# Rattus norvegicus Eci1, Enoyl-CoA delta isomerase 1, mitochondrial

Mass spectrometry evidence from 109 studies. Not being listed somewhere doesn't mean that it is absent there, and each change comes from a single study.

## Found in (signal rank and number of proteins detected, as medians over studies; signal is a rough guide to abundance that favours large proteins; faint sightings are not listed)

• left ventricle | rank 110 of 5400 (1 study)
• kidney tubules | rank 150 of 5900 (1 study)
• right ventricle | rank 110 of 3200 (2 studies, 95 to 130)
• liver microtissues | rank 60 of 880 (1 study)
• glomerulus | rank 170 of 6200 (1 study)
• heart ventricle | rank 120 of 2100 (1 study)
• right atrium | rank 210 of 5700 (1 study)
• Sertoli cells | rank 190 of 4400 (1 study)
• left atrium | rank 220 of 5600 (1 study)
• heart | rank 130 of 2000 (12 studies, middle half 99 to 180)
• liver | rank 160 of 3000 (14 studies, middle half 120 to 210)
• kidney | rank 220 of 4000 (6 studies, 200 to 390)
• cultured neuronal cells | rank 290 of 6300 (1 study)
• primary hepatocytes | rank 200 of 2200 (1 study)
• atrial cardiomyocytes | rank 290 of 4400 (1 study)
• heart left ventricle | rank 250 of 3300 (5 studies, 100 to 1300)
• muscle | rank 210 of 1400 (1 study)
• bone marrow mesenchymal stromal cells | rank 490 of 7300 (1 study)
• cochlea | rank 280 of 2000 (1 study)
• skeletal muscle | rank 340 of 2600 (2 studies, 240 to 440)
• lung | rank 580 of 5100 (3 studies, 270 to 640)
• cardiomyocytes | rank 490 of 3500 (4 studies, 240 to 810)
• cerebellum molecular layer | rank 610 of 5100 (1 study)
• plantaris muscle | rank 290 of 1100 (1 study)
• ovary | rank 440 of 2400 (1 study)
• prostate | rank 580 of 3900 (1 study)
• cerebellar white matter | rank 680 of 4900 (1 study)
• trigeminal ganglion | rank 700 of 4800 (1 study)
• gastrocnemius muscle | rank 220 of 400 (1 study)
• spermatocytes | rank 710 of 4300 (1 study)
• testis | rank 650 of 3000 (4 studies, 590 to 1500)
• neurointermediate lobe of pituitary | rank 1100 of 7400 (2 studies, 1000 to 1100)
• tibialis anterior muscle | rank 310 of 640 (1 study)
• cerebral cortex | rank 820 of 3900 (1 study)
• spermatids | rank 860 of 4200 (1 study)
• C6 cells | rank 470 of 1100 (2 studies, 350 to 580)
• spinal cord | rank 1100 of 5500 (4 studies, 950 to 2300)
• cardiomyocyte-neuron co-culture | rank 740 of 2500 (1 study)
• astrocytes | rank 700 of 2200 (2 studies, 460 to 950)
• spleen | rank 770 of 2600 (1 study)
• cortical neurons | rank 1000 of 4700 (1 study)
• cardiac fibroblasts | rank 810 of 2800 (1 study)
• ependymal cells | rank 520 of 1100 (1 study)
• INS-1 cells | rank 1100 of 5000 (1 study)
• medial prefrontal cortex | rank 1000 of 4500 (1 study)
• spinal dorsal horn | rank 680 of 1700 (1 study)
• colon | rank 720 of 1800 (1 study)
• R28 cells | rank 1200 of 4200 (1 study)
• RCS cells | rank 1000 of 3400 (1 study)
• primitive heart tube | rank 1500 of 7100 (1 study)
• thymus | rank 1100 of 3800 (1 study)
• brain | rank 1000 of 3100 (8 studies, middle half 960 to 1300)
• NR8383 cells | rank 1100 of 3700 (2 studies, 840 to 1400)
• PC12 cells | rank 1300 of 3700 (2 studies, 720 to 1800)
• heart primordium | rank 1800 of 7200 (1 study)
• medial amygdala | rank 1400 of 4500 (1 study)
• INS-1E cells | rank 2200 of 10000 (1 study)
• hippocampus | rank 1400 of 4200 (10 studies, middle half 1200 to 2000)
• NR8383 macrophages | rank 820 of 1300 (1 study)
• INS-1 832/13 cells | rank 1300 of 3200 (1 study)
• submandibular gland | rank 1600 of 4700 (1 study)
• frontal cortex | rank 1900 of 5800 (2 studies, 760 to 3000)
• nucleus accumbens | rank 1900 of 5900 (2 studies, 1000 to 2800)
• lateral septum | rank 1700 of 3800 (1 study)
• neocortex | rank 1600 of 3300 (1 study)
• oligodendrocyte precursor cells | rank 2100 of 3400 (1 study)

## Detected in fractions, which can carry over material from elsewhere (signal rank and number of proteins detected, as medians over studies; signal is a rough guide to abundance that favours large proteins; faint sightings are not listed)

• outer renal cortex, depleted of abundant proteins | rank 98 of 1500 (1 study)
• juxtamedullary renal cortex, depleted of abundant proteins | rank 110 of 1500 (1 study)
• right ventricle, mitochondria | rank 160 of 2500 (1 study)
• kidney, mitochondria | rank 100 of 810 (1 study)
• liver, microsomes | rank 380 of 5400 (1 study)
• heart, mitochondria | rank 220 of 790 (1 study)
• INS-1E cells, membranes | rank 1800 of 9300 (1 study)

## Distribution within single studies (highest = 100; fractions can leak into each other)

• right ventricle 100, left ventricle 92, right atrium 30, left atrium 27
• heart 100, liver 51, kidney 23, skeletal muscle 19, down to brain 2
• kidney 100, skeletal muscle 37, lung 22, testis 21
• liver 100, kidney 73, testis 17, brain 12
• fractions of INS-1E cells: membranes 100, whole 78, nucleus 18, cytoplasm 5

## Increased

• angiotumoroid (tumor cells plus microvascular fragments) vs tumor cell spheroid [angiotumoroids of primary rat breast tumor cells co-cultured with adipose-derived microvascular fragments in low-attachment culture vs spheroids of primary rat breast tumor cells grown in low-attachment culture]: 1.6x (n=4)
• 7-day myotubes vs undifferentiated myoblasts [membrane-enriched fraction of rat L6 myoblast cell line differentiated into myotubes]: 1.7x (n=3)
• ZSF1 obese HFpEF vs WKY control [liver of rats]: 1.6x (n=5)
• ATG5 knockout vs wild type [rat PC12 cells (total cell lysate)]: quantified only in ATG5 KO (n=3)
• Torin1 vs untreated, wild type [rat RCS chondrosarcoma cells]: 1.6x (n=4)

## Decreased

• bile acid diet (1% w/w, 10 days) vs control diet [colonic epithelial cells isolated from male Wistar Munich rats]: 1.4x (n=5)
• myocardial infarction vs sham operation, 15 days after operation [heart tissue of rats]: 1.7x (n=3)
• 15 days vs day of myocardial infarction, untreated [heart tissue of rats]: 1.6x (n=3)
• pregnancy (day 18 of gestation) vs non-pregnant [liver of adult female Wistar rats]: 1.5x (n=7)
• Tbx18 transduction vs GFP transduction [neonatal rat ventricular myocytes in culture]: 1.3x (n=5)

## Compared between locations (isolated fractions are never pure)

• brain vs liver [Rattus norvegicus]: 8.6x lower (n=3)
• cardiac fibroblasts vs cardiomyocytes [Rattus norvegicus]: 2.2x lower (n=3)
• cytoplasm vs total lysate [Rattus norvegicus INS-1E cells]: 22x lower (n=3)
• nucleus vs total lysate [Rattus norvegicus INS-1E cells]: 4.6x lower (n=3)
• kidney vs lung [Rattus norvegicus]: 4.8x higher (n=8, technical repeats)
• left atrium vs left ventricle [heart tissue of rats]: 3.4x lower (n=3)
• liver vs brain [Rattus norvegicus]: 21x higher (n=8, technical repeats)
• lung vs kidney [Rattus norvegicus]: 4.9x lower (n=4)
• right atrium vs right ventricle [heart tissue of rats]: 3.4x lower (n=3)
• skeletal muscle vs heart [Rattus norvegicus]: 4.4x lower (n=8, technical repeats)
• leg muscle vs kidney [Rattus norvegicus]: 2.4x lower (n=4)
• testis vs liver, both fresh frozen [Rattus norvegicus]: 4.5x lower (n=4)
• testis vs kidney [Rattus norvegicus]: 4.5x lower (n=4)
• testis vs liver [Rattus norvegicus]: 5.8x lower (n=3)